**GNG12 Guanine nucleotide-binding protein subunit gamma, Canis lupus**

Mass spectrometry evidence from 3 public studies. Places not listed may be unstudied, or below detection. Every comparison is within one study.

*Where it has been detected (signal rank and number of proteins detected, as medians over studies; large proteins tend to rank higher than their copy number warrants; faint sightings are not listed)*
- endothelial colony-forming cells: rank 400 of 7200 (1 study)

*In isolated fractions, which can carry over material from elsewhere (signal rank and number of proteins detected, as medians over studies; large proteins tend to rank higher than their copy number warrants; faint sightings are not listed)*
- jejunum, mucus: rank 240 of 3500 (1 study)
- cerebrospinal fluid, extracellular vesicles: rank 150 of 1300 (1 study)
- cecum, mucus: rank 240 of 2700 (1 study)
- duodenum, mucus: rank 270 of 3300 (1 study)
- proximal colon, mucus: rank 390 of 3200 (1 study)
- ileum, mucus: rank 420 of 3100 (1 study)
- distal colon, mucus: rank 530 of 3600 (1 study)

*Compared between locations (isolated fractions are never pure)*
- pooled cerebrospinal fluid from dogs; SEC fraction 3 (EV-enriched) vs intact CSF: quantified only in SEC fraction 3 (n=3)
- pooled cerebrospinal fluid from dogs; SEC fraction 3 vs SEC fraction 4: 13× higher (n=3)
- pooled cerebrospinal fluid from dogs; SEC fraction 3 vs SEC fraction 5: 46× higher (n=3)